Title: Sus scrofa Uncharacterized protein (RPL35A)

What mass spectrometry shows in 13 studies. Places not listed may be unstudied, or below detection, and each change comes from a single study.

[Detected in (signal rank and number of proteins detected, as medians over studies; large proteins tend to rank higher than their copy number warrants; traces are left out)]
articular cartilage — no. 150 of 520 (1 study)
cecum — no. 520 of 3500 (1 study)
left ventricle — no. 630 of 5000 (1 study)
right ventricle — no. 640 of 5000 (1 study)
peripheral blood mononuclear cells — no. 540 of 2800 (1 study)
distal colon — no. 600 of 3200 (1 study)
right atrium — no. 780 of 5200 (1 study)
left atrium — no. 800 of 5200 (1 study)
lung — no. 900 of 6100 (1 study)
stomach fundus — no. 560 of 2400 (1 study)
duodenum — no. 740 of 3500 (1 study)
proximal colon — no. 820 of 3500 (1 study)
kidney — no. 810 of 3300 (1 study)
longissimus dorsi muscle — no. 1000 of 5100 (1 study)
stomach pylorus — no. 1300 of 3000 (1 study)
liver — no. 980 of 1900 (1 study)
ileum — no. 1400 of 3300 (1 study)
granulosa cells — no. 1600 of 4300 (1 study)
endometrium — no. 2000 of 5100 (1 study)
breast — no. 1300 of 2200 (1 study)
jejunum — no. 2100 of 3500 (1 study)

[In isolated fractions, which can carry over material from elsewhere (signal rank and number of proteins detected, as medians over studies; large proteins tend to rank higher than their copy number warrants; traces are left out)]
liver, microsomes — no. 200 of 1800 (1 study)
stomach, extracellular matrix — no. 160 of 560 (1 study)
small intestine, extracellular matrix — no. 200 of 700 (1 study)